**Mus musculus Serpina9 – Serpin A9 [Q9D7D2]**

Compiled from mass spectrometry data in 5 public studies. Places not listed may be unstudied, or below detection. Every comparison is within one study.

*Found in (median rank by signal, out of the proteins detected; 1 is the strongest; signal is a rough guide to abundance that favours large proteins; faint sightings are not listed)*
* saliva	#660 of 2700 (1 study)
* paw skin	#1100 of 6900 (2 studies, 1000 to 1100)
* intestine	#3900 of 8000 (1 study)
* striatum	#5900 of 8800 (1 study)

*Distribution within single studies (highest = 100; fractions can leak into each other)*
* paw skin 100